# Homo sapiens Arginine-glutamic acid dipeptide repeats protein (RERE)

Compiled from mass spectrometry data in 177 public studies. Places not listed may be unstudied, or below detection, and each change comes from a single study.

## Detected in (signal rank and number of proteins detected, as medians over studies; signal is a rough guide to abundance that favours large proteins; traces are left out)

* ovarian tumor — rank 1500 of 8900 (1 study)
* soleus muscle — rank 1600 of 5800 (1 study)
* iPSC-derived retinal pigment epithelium — rank 1900 of 7600 (1 study)
* iPSC-derived neuronal cells — rank 2800 of 7600 (1 study)
* embryoid bodies — rank 2800 of 7200 (1 study)
* D283 Med cells — rank 3400 of 9600 (1 study)
* VL-17A cells — rank 2800 of 6100 (1 study)
* mammary xenograft tumor (Homo sapiens with Mus musculus) — rank 3300 of 8100 (1 study)
* embryonic stem cells — rank 3500 of 9000 (3 studies, 2000 to 5300)
* OCI-Ly1 cells — rank 3300 of 7900 (1 study)
* Merkel cell carcinoma xenograft tumor (Homo sapiens with Mus musculus) — rank 3900 of 11000 (1 study)
* neural stem cells — rank 3500 of 8400 (2 studies, 3300 to 3700)
* KBM-7 cells — rank 3400 of 7500 (1 study)
* MEL202 R625G-DEG cells — rank 3500 of 7900 (1 study)
* SK-N-BE(2) cells — rank 3100 of 6000 (1 study)
* LPS141 cells — rank 3300 of 6600 (1 study)
* umbilical vein endothelial cells — rank 3300 of 5900 (2 studies, 3000 to 3600)
* 1321N1 cells — rank 4700 of 11000 (1 study)
* MD55A3 cells — rank 4000 of 7700 (1 study)
* mesenchymal stem cells — rank 3800 of 6800 (1 study)
* SK-MEL-28 cells — rank 4800 of 11000 (1 study)
* OVCAR-3 cells — rank 4300 of 8700 (2 studies, 4100 to 4500)
* iPSC-derived neural cells — rank 4300 of 8300 (1 study)
* SUM159PT cells — rank 4000 of 6800 (2 studies, 3400 to 4500)
* VCaP cells — rank 3800 of 6300 (2 studies, 3700 to 4000)
* SW480 cells — rank 4500 of 8500 (2 studies, 4000 to 4900)
* testis — rank 3700 of 5700 (1 study)
* iPSC-derived cardiac cells — rank 4100 of 6800 (1 study)
* iPSC-derived cardiomyocytes — rank 5200 of 11000 (1 study)
* SH-SY5Y cells — rank 4600 of 8400 (6 studies, 2000 to 5000)
* Ewing sarcoma cells — rank 4200 of 7300 (1 study)
* TIG-3 cells — rank 4100 of 6700 (1 study)
* induced neurons — rank 4500 of 8100 (2 studies, 3300 to 5700)
* medulloblastoma — rank 4300 of 7200 (1 study)
* JJN-3 cells — rank 4600 of 8400 (1 study)
* A549 cells (Homo sapiens with Influenza A virus) — rank 4700 of 8800 (2 studies, 3800 to 5700)
* cholangiocytes — rank 4400 of 7500 (1 study)
* induced pluripotent stem cells — rank 4400 of 7300 (7 studies, 3500 to 5700)
* NALM-6 cells — rank 4600 of 8100 (1 study)
* TEX cells — rank 4200 of 6800 (1 study)
* RC-K8 cells — rank 4500 of 7800 (1 study)
* lymphoma cell lines — rank 4900 of 9100 (1 study)
* cortical organoids — rank 4000 of 6100 (1 study)
* iPSC-derived neurons — rank 4700 of 8200 (2 studies, 3700 to 5700)
* neural progenitor cells — rank 4500 of 7500 (2 studies, 4400 to 4600)
* MCF7 cells — rank 4500 of 7400 (2 studies, 3900 to 5100)
* Ramos cells — rank 4300 of 6600 (3 studies, 2700 to 4500)
* BT-20 cells — rank 4800 of 8100 (1 study)
* cerebral organoids — rank 4400 of 6800 (2 studies, 3500 to 5200)
* Ishikawa cells — rank 4400 of 6800 (1 study)
* Jurkat cells — rank 4700 of 7700 (3 studies, 4300 to 6200)
* OECM-1 cells — rank 4400 of 6700 (1 study)
* HEK293T cells — rank 4700 of 7600 (5 studies, 3400 to 6600)
* K562 cells — rank 4700 of 7600 (8 studies, middle half 3600 to 5200)
* MelJuSo cells — rank 4500 of 6700 (1 study)
* A549 cells — rank 4900 of 8000 (5 studies, 3900 to 5800)
* SW620 cells — rank 4700 of 7200 (2 studies, 4100 to 5200)
* HMC3 cells — rank 5000 of 8200 (1 study)
* Panc-1 cells — rank 4700 of 7200 (4 studies, 3100 to 5200)
* HT-29 cells — rank 5000 of 8300 (4 studies, 4000 to 6200)
* trophectoderm-like cells — rank 5200 of 8600 (1 study)
* MDA-MB-468 cells — rank 5800 of 11000 (1 study)
* MIA PaCa-2 cells — rank 4700 of 7000 (1 study)
* iPSC-derived midbrain progenitor cells — rank 4600 of 6700 (1 study)
* HCT116 cells — rank 5900 of 11000 (1 study)
* cancer cell lines — rank 4900 of 7300 (1 study)
* U937 cells — rank 4900 of 7300 (1 study)
* HAP1 cells — rank 4900 of 7200 (7 studies, 4200 to 6300)
* NCI-H929 cells — rank 5300 of 8500 (1 study)
* HEK293 cells — rank 5500 of 9100 (4 studies, 4500 to 6100)
* U2OS cells — rank 5400 of 8300 (4 studies, 4400 to 6000)
* MDA-MB-231 cells — rank 5800 of 9500 (2 studies, 4900 to 6600)
* NCI-H2030 cells — rank 5300 of 7900 (1 study)
* HepG2 cells — rank 5300 of 8000 (6 studies, 4400 to 5700)
* Huh7 cells — rank 6300 of 11000 (1 study)
* A-498 cells — rank 5200 of 7400 (1 study)
* prostate cancer cells — rank 5900 of 9600 (1 study)
* colon organoids — rank 5200 of 7500 (1 study)
* HEK293 Flp-In cells — rank 5500 of 8400 (1 study)
* lentoid bodies — rank 5600 of 8700 (1 study)
* SK-MEL-2 cells — rank 5500 of 8000 (1 study)
* PC-3 cells — rank 5900 of 9000 (1 study)
* LP-1 cells — rank 5700 of 8100 (1 study)
* NCI-H660 cells — rank 6100 of 9500 (1 study)
* ARPE-19 cells — rank 5700 of 8300 (1 study)
* LS180 cells — rank 6600 of 11000 (1 study)
* PSN1 cells — rank 6000 of 8900 (1 study)
* HT-1080 cells — rank 6000 of 8900 (1 study)
* KYSE-270 cells — rank 5800 of 8300 (1 study)
* foreskin fibroblasts — rank 6100 of 9000 (1 study)
* iPSC-derived macrophages — rank 6300 of 9100 (1 study)

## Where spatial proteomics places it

* nucleus — U2OS cells, NCI-H1568 cells, NCI-H1975 cells, NCI-H2009 cells, NCI-H727 cells

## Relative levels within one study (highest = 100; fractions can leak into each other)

* MDA-MB-453 cells 100, BT-549 cells 69, SUM185PE cells 59, MDA-MB-468 cells 58, down to HCC1599 cells 46
* embryoid bodies 100, induced pluripotent stem cells 73, foreskin fibroblasts 34

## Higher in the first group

* cultured human cells (FamC set); Torin plus CK2 inhibitor vs Torin alone: 1.7-fold (n=4)
* embryoid bodies differentiated from human hi12 iPSCs vs human hi12 induced pluripotent stem cells; embryoid bodies vs iPSCs: 1.4-fold (n=3)
* human induced pluripotent stem cells 201B7 vs human dermal fibroblasts HDF1388 in culture; iPSC 201B7 vs parental dermal fibroblasts: 4.6-fold (n=3)
* human Ff-I01 iPSCs differentiated into hepatocyte-like cells in 2D culture; day 4 of differentiation vs day 0 iPSCs: 1.3-fold (n=2)
* human Ff-I01 iPSCs differentiated into hepatocyte-like cells in 2D culture; day 7 of differentiation vs day 0 iPSCs: 1.4-fold (n=3)
* human K029A melanoma cells; pitavastatin (24 h) vs DMSO, in BRAF-inhibitor resistant cells: 1.5-fold (n=3)
* immortalized human KM155C25 skeletal muscle satellite cells; differentiation day 1 (24 h) vs proliferating myoblasts (day -1): 1.4-fold (n=3)
* early-stage non-small cell lung cancer tumours; large cell neuroendocrine carcinoma vs adenocarcinoma: 1.7-fold (n=10)
* human MCF-7 breast cancer cells FACS-sorted from 3D spheroids; co-culture with neural progenitor cells vs spheroids alone: 1.5-fold (n=4)
* human induced pluripotent stem cell-derived retinal pigment epithelium monolayers; 12 h after enzymatic dissociation vs undissociated monolayer: 1.3-fold (n=3)
* in vitro differentiated human SGBS adipocytes; rosiglitazone vs DMSO (8 days): 1.5-fold (n=3)
* in vitro differentiated human SGBS adipocytes; 10 µM TBBPS vs DMSO (8 days): 1.9-fold (n=4)
* in vitro differentiated human SGBS adipocytes; 10 µM TCBPS vs DMSO (8 days): 1.6-fold (n=4)
* human SKOV3-IP1 ovarian cancer cells; 500 nM decitabine vs untreated: 3-fold (n=3)
* chromatin fraction of human U2OS cells; H2O2 (5 min) vs untreated: 1.6-fold (n=4)

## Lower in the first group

* human ASC/TERT1 adipose-derived mesenchymal stem cells carrying an empty vector; osteogenic induction for 14 days vs growth medium (day 0), mock control cells: 1.8-fold (n=3)
* human ASC/TERT1 adipose-derived mesenchymal stem cells carrying a control shRNA vector; osteogenic induction for 14 days vs growth medium (day 0), control shRNA cells: 3.8-fold (n=3)
* primary human brain astrocytes cultured from healthy cortical tissue; SARS-CoV-2 infection vs mock: 1.6-fold (n=3)
* primary human brain astrocytes cultured from healthy cortical tissue; HIV-1 and SARS-CoV-2 co-infection vs mock: 1.5-fold (n=3)
* human HMC3 microglial cells; Torin2 (24 h) vs DMSO: 1.6-fold (n=3)
* H9 human embryonic stem cells differentiating into induced neurons by NGN2 induction; day 2 vs day 0 of neuronal differentiation: 1.3-fold (n=2)
* human Ff-I01 iPSCs differentiated into hepatocyte-like cells in 2D culture; day 13 of differentiation vs day 0 iPSCs: 1.9-fold (n=3)
* human Ff-I01 iPSCs differentiated into hepatocyte-like cells in 2D culture; day 17 of differentiation vs day 0 iPSCs: 3.2-fold (n=2)
* human Ff-I01 iPSCs differentiated into hepatocyte-like cells in 2D culture; day 21 of differentiation vs day 0 iPSCs: 2.9-fold (n=3)
* human K029A melanoma cells; chronic BRAF-inhibitor resistant vs parental, both DMSO-treated: 1.5-fold (n=3)
* human K029A melanoma cells; pitavastatin plus GGPP vs pitavastatin alone, in BRAF-inhibitor resistant cells: 1.5-fold (n=3)
* human MCF7 breast cancer cells; STARD7 shRNA knockdown vs control shRNA: 1.7-fold (n=3)
* human MDA-MB-231 breast cancer cells; palbociclib (7 days) vs DMSO, in serum-containing medium: 1.3-fold (n=2)
* human MDA-MB-231 breast cancer cells; palbociclib (7 days) vs DMSO, serum-free medium for the last 24 h: 1.4-fold (n=3)
* human OCI-Ly18 diffuse large B cell lymphoma cells; EZH2 inhibitor vs DMSO: 1.7-fold (n=4)
* human OMM2.5 uveal melanoma cells expressing Cas9 with a doxycycline-inducible CDS2 sgRNA; doxycycline-induced CDS2 knockout vs DMSO vehicle: 1.3-fold (n=3)
* pancreatic cells differentiated in vitro from human embryonic stem cell line HUES8; day 59 duct-like organoids vs day 13 pancreatic progenitors: 1.5-fold (n=3)
* human ReNcell neural stem cells differentiated into neurons; day 18 vs day 0 of neuronal induction, 2D culture: 2.1-fold (n=2)
* human ReNcell neural stem cells differentiated into neurons; day 8 vs day 0 of neuronal induction, 3D culture: 1.5-fold (n=2)
* human ReNcell neural stem cells differentiated into neurons; day 18 vs day 0 of neuronal induction, 3D culture: 1.9-fold (n=2)
* human SW620 colorectal adenocarcinoma cells vs human SW480 colorectal adenocarcinoma cells; SW620 vs SW480 cells: 1.3-fold (n=3)
* human WERI-RB1 retinoblastoma cells; etoposide-resistant WERI-ETOR vs parental WERI-RB1: 1.6-fold (n=5)

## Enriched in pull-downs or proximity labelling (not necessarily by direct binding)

* anti-FLAG pull-downs from human HAP1 cells; HDAC1-FLAG pull-down vs control pull-down: quantified only in HDAC1-FLAG (n=3)
* anti-IGF2BP3 or control IgG immunoprecipitates from human HCT116 cells; anti-IGF2BP3 pull-down vs control IgG, DMSO vehicle: quantified only in IGF2BP3 DMSO (n=3)
* anti-IGF2BP3 or control IgG immunoprecipitates from human HCT116 cells; anti-IGF2BP3 pull-down vs control IgG, tunicamycin: quantified only in IGF2BP3 tunicamycin (n=3)
* anti-IGF2BP3 or control IgG immunoprecipitates from human HCT116 cells; anti-IGF2BP3 pull-down with RNase wash vs control IgG, DMSO vehicle: quantified only in IGF2BP3 DMSO RNase (n=3)
* APEX proximity-labelling streptavidin pull-downs from human HEK293 cells expressing mu-opioid receptor; EYA4-APEX vs cytosolic APEX: 5.6-fold (n=3)
* tandem affinity purifications from human HEK Flp-In cells; INTS13 C-terminal deletion pull-down vs GFP control, normal growth: 32-fold (n=4)
* tandem affinity purifications from human HEK Flp-In cells; INTS13 C-terminal deletion pull-down vs GFP control, heat stress: quantified only in INTS13 heat (n=4)
* streptavidin pull-downs from human HEK293T cells transiently expressing BirA* fusion proteins; HDAC1-BirA* pull-down vs BirA*-NLS: quantified only in HDAC1 bait (n=3)
* streptavidin pull-downs of biotinylated proteins from human HEK293T cells expressing BioID-Myc constructs; BioID-Myc-EYA4 pull-down vs BioID-Myc alone: 2.5-fold (n=4)
* streptavidin pull-downs of biotinylated proteins from human HEK293 T-REx cells expressing miniTurboID-V5; PRICKLE2 miniTurboID vs miniTurboID alone: 5.5-fold (n=5)
* streptavidin pull-downs of biotinylated proteins from human HEK293 T-REx cells expressing miniTurboID-V5; PRICKLE3 miniTurboID vs miniTurboID alone: 3.6-fold (n=5)
* RIME pull-downs from human OCI-Ly7 lymphoma cells; anti-PCGF6 pull-down vs rabbit IgG, DMSO-treated cells: quantified only in PCGF6 DMSO (n=4)
* streptavidin pull-downs from human U2OS cells expressing myc-BirA* constructs; myc-BirA*-TLE1 proximity labelling vs myc-BirA* alone: quantified only in TLE1 bait (n=2)
* streptavidin pull-downs from human U2OS cells expressing myc-BirA* constructs; myc-BirA*-TLE3 proximity labelling vs myc-BirA* alone: quantified only in TLE3 bait (n=2)
* RIME chromatin pull-downs from human VCaP cells; SUMO2/3 pull-down vs IgG control pull-down, vehicle-treated: quantified only in SUMO DMSO vehicle (n=3)
* RIME chromatin pull-downs from human VCaP cells; AR pull-down vs normal rabbit serum control pull-down, both with DHT for 2 h: quantified only in AR DMSO DHT (n=3)

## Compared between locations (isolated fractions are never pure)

* Homo sapiens; fibroblasts vs iPSCs: 2.1-fold lower (n=3)
* Homo sapiens HEK293F cells; nuclear fraction vs cytoplasmic fraction: quantified only in nucleus input (n=4)
* human neural stem cells; nucleus vs whole cell input: 1.8-fold higher (n=4)
* human neural stem cells; nucleus vs cytosol: 1.8-fold higher (n=4)
* Homo sapiens; RKO cells vs iPSCs: 7-fold lower (n=3)

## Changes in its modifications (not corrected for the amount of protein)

* K1158 acetylation (Q9P2R6): human HAP1 cells; MS-275 (3 µM, 24 h) vs untreated: 3.3-fold higher (n=3)
* K1158 acetylation (Q9P2R6): human HAP1 cells; HDAC2 knockout with catalytically inactive HDAC2 vs wild type: 2-fold higher (n=3)
* S1106 and/or S1113 and/or S1115 phosphorylation (Q9P2R6): human SW-480 colorectal adenocarcinoma cells; LB-100 (4 µM, 12 h) vs untreated: 1.6-fold lower (n=4)
* S1113 and/or S1115 phosphorylation (Q9P2R6): human 59M ovarian cancer cells; CT45 siRNA vs control siRNA, untreated: 1.7-fold higher (n=4)
* S1266 phosphorylation (Q9P2R6): human cardiac myocytes (HCM) in culture; 10% serum (10 min) vs untreated: 1.5-fold higher (n=4)
* S1266 phosphorylation (Q9P2R6): human ML-1 cells; 10% serum (10 min) vs untreated: 1.6-fold higher (n=4)
* S1266 phosphorylation (Q9P2R6): human RPE1 epithelial cells; DYRK1B-SFB overexpression (doxycycline, 36 h) vs DYRK1B control line: 1.4-fold higher (n=2)
* S1266 phosphorylation (Q9P2R6): human skin-derived mast cells cultured from skin; SCF (30 min) vs untreated: 1.8-fold higher (n=3)
* S1266 phosphorylation (Q9P2R6): human skin-derived mast cells cultured from foreskin tissue; SCF (30 min) vs untreated: 1.8-fold higher (n=3)
* S1266 phosphorylation (Q9P2R6): human pluripotent stem cells differentiating into cerebral organoids; 8 days vs 0 min of differentiation: 1.3-fold higher (n=4)
* S142 phosphorylation (Q9P2R6): human OVCAR5 ovarian cancer cells; cisplatin for 24 h vs untreated, V5 control cells: 1.9-fold higher (n=4)
* S142 phosphorylation (Q9P2R6): human OVCAR5 ovarian cancer cells; cisplatin for 24 h vs untreated, V5-CT45 cells: 2.3-fold higher (n=4)
* S53 and/or S56 phosphorylation (Q9P2R6): human RPE-1 retinal pigment epithelial cells; kinase-dead DYRK1A(K188R)-SFB vs wild-type DYRK1A-SFB overexpression: 1.5-fold lower (n=4)
* S53 and/or S56 phosphorylation (Q9P2R6): human SW-480 colorectal adenocarcinoma cells; LB-100 (4 µM, 12 h) vs untreated: 1.8-fold lower (n=4)
* S577 phosphorylation (Q9P2R6): human HEK293 cells; 14H SGK inhibitor vs DMSO, both with IGF1: 3.1-fold higher (n=3)
* S594 phosphorylation (Q9P2R6): human NCI-H358 lung cancer cells; MRTX1257 (24 h) vs DMSO: 1.3-fold higher (n=4)
* S594 phosphorylation (Q9P2R6): human HMEC-1 microvascular endothelial cells; calcium ionophore-derived EVs (30 min) vs PBS: 1.6-fold higher (n=3)
* S594 phosphorylation (Q9P2R6): human retinal pigment epithelial cells; okadaic acid vs untreated: 1.4-fold lower (n=3)
* S594 phosphorylation (Q9P2R6): human RPE1 epithelial cells; DYRK1B-SFB overexpression (doxycycline, 36 h) vs DYRK1B control line: 1.4-fold lower (n=2)
* S594 phosphorylation (Q9P2R6): human pluripotent stem cells differentiating into cerebral organoids; 8 days vs 0 min of differentiation: 1.5-fold higher (n=4)
* S594 phosphorylation (Q9P2R6): human SW837 colorectal cancer cells; MRTX1257 (72 h) vs DMSO: 1.5-fold higher (n=4)
* S600 phosphorylation (Q9P2R6): human RPE1 epithelial cells; DYRK1B-SFB overexpression (doxycycline, 36 h) vs DYRK1B control line: 1.6-fold lower (n=2)
* S600 phosphorylation (Q9P2R6): human SW-480 colorectal adenocarcinoma cells; LB-100 (4 µM, 12 h) vs untreated: 1.9-fold lower (n=4)
* S613 phosphorylation (Q9P2R6): human OVCAR-8 ovarian cancer cells; brigatinib (2.5 µM, 24 h) vs untreated: 1.5-fold higher (n=3)
* S613 phosphorylation (Q9P2R6): human pluripotent stem cells differentiating into cerebral organoids; 4 days vs 0 min of differentiation: 1.3-fold higher (n=4)
* S613 phosphorylation (Q9P2R6): human pluripotent stem cells differentiating into cerebral organoids; 8 days vs 0 min of differentiation: 1.4-fold higher (n=4)
* S641 phosphorylation (Q9P2R6): human OVCAR5 ovarian cancer cells; cisplatin for 24 h vs untreated, V5-CT45 cells: 1.7-fold lower (n=4)
* S642 phosphorylation (Q9P2R6): human MIA PaCa-2 pancreatic cancer cells; MRTX1257 (24 h) vs DMSO: 1.4-fold lower (n=4)
* S642 phosphorylation (Q9P2R6): human OVCAR5 ovarian cancer cells; cisplatin for 24 h vs untreated, V5-CT45 cells: 2.2-fold lower (n=4)
* S642 phosphorylation (Q9P2R6): human OVCAR-8 ovarian cancer cells; brigatinib (2.5 µM, 24 h) vs untreated: 1.4-fold higher (n=3)
* S642 phosphorylation (Q9P2R6): human RPE1 epithelial cells; DYRK1B-SFB overexpression (doxycycline, 36 h) vs DYRK1B control line: 1.6-fold lower (n=2)
* S642 phosphorylation (Q9P2R6): human pluripotent stem cells differentiating into cerebral organoids; 8 days vs 0 min of differentiation: 1.4-fold higher (n=4)
* S642 phosphorylation (Q9P2R6): human SW837 colorectal cancer cells; MRTX1257 (72 h) vs DMSO: 1.4-fold lower (n=4)
* S656 phosphorylation (Q9P2R6): human 59M ovarian cancer cells; CT45 siRNA vs control siRNA, untreated: 1.6-fold lower (n=4)
* S656 phosphorylation (Q9P2R6): human Jurkat T cells; activation for 6 h vs unstimulated: 1.8-fold lower (n=3)
* S656 phosphorylation (Q9P2R6): human MIA PaCa-2 pancreatic cancer cells; MRTX1257 (24 h) vs DMSO: 1.7-fold higher (n=4)
* S656 phosphorylation (Q9P2R6): human pluripotent stem cells differentiating into cerebral organoids; 8 days vs 0 min of differentiation: 1.8-fold higher (n=4)
* S656 phosphorylation (Q9P2R6): human SW-480 colorectal adenocarcinoma cells; LB-100 (4 µM, 12 h) vs untreated: 2-fold lower (n=4)
* S675 phosphorylation (Q9P2R6): human 59M ovarian cancer cells; CT45 siRNA vs control siRNA, untreated: 1.7-fold higher (n=4)
* S675 phosphorylation (Q9P2R6): human foreskin fibroblast HFF-1 cells; monkeypox virus infection (24 h) vs mock: 1.8-fold lower (n=5)
* S679 phosphorylation (Q9P2R6): human cardiac myocytes (HCM) in culture; 10% serum (10 min) vs untreated: 2-fold higher (n=4)
* S679 phosphorylation (Q9P2R6): human foreskin fibroblast HFF-1 cells; monkeypox virus infection (24 h) vs mock: 1.8-fold lower (n=5)
* S679 phosphorylation (Q9P2R6): human RPE-1 retinal pigment epithelial cells; DYRK1A(WT)-SFB overexpression vs parental: 1.4-fold higher (n=4)
* S679 phosphorylation (Q9P2R6): human SW-480 colorectal adenocarcinoma cells; LB-100 (4 µM, 12 h) vs untreated: 3.4-fold lower (n=4)
* S679 phosphorylation (Q9P2R6): human U251 glioblastoma cells; 10 µM ALGERNON (72 h) vs untreated: 1.7-fold lower (n=4)
* S681 phosphorylation (Q9P2R6): human PANC-1 pancreatic carcinoma cells; vvDD-IL2 vaccinia virus infection vs mock: 1.7-fold lower (n=4)
* S681 phosphorylation (Q9P2R6): human RPE-1 retinal pigment epithelial cells; DYRK1A(WT)-SFB overexpression vs parental: 1.3-fold higher (n=4)
* S692 phosphorylation (Q9P2R6): human OVCAR5 ovarian cancer cells; cisplatin for 24 h vs untreated, V5-CT45 cells: quantified only in CT45 cisplatin 24h (n=4)
* T144 phosphorylation (Q9P2R6): human ML-1 cells; 10% serum (10 min) vs untreated: 18-fold lower (n=4)
* T599 phosphorylation (Q9P2R6): human 5637 bladder cancer cells; hypoxia and glucose deprivation vs normoxia and glucose-replete: quantified only in 5637 normoxia (n=3)
* T599 phosphorylation (Q9P2R6): human retinal pigment epithelial cells; okadaic acid vs untreated: 1.3-fold lower (n=3)
* T599 phosphorylation (Q9P2R6): human RPE1 epithelial cells; DYRK1B-SFB overexpression (doxycycline, 36 h) vs DYRK1B control line: 1.4-fold lower (n=2)
* T599 phosphorylation (Q9P2R6): human pluripotent stem cells differentiating into cerebral organoids; 8 days vs 0 min of differentiation: 1.6-fold higher (n=4)
* T599 phosphorylation (Q9P2R6): human SU-DHL-4 cells; additional 10% serum (10 min) vs untreated: 2.9-fold lower (n=4)
* T658 phosphorylation (Q9P2R6): human MIA PaCa-2 pancreatic cancer cells; MRTX1257 (24 h) vs DMSO: 1.4-fold higher (n=4)